**PTGES2 Prostaglandin E synthase 2, Bos taurus [Q66LN0]**

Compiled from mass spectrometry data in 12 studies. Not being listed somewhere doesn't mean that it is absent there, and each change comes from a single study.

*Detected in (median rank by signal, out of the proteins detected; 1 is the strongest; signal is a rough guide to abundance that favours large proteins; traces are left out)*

- kidney  #800 of 5200 (1 study)
- liver  #380 of 720 (1 study)
- 4-6 cell embryo  #670 of 1600 (1 study)
- embryo  #790 of 1700 (1 study)
- 8-12 cell embryo  #780 of 1600 (1 study)
- submandibular gland  #1400 of 3100 (1 study)
- granulosa cells  #1700 of 4100 (1 study)
- rumen epithelium  #1500 of 3000 (1 study)
- arcuate nucleus  #2000 of 4300 (1 study)
- anterior pituitary  #2100 of 3800 (1 study)
- myoblasts  #3000 of 4800 (1 study)

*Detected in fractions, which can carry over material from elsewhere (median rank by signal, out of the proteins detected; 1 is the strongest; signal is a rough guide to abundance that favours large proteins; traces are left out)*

- heart, mitochondria  #240 of 3500 (1 study)

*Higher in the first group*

- corpus luteum of German Fleckvieh dairy cows | estrous cycle day 8-12 vs day 5-7 | 1.8x (n=8)
- corpus luteum of German Fleckvieh dairy cows | pregnancy month >7 vs month 1-2 | 1.8x (n=8)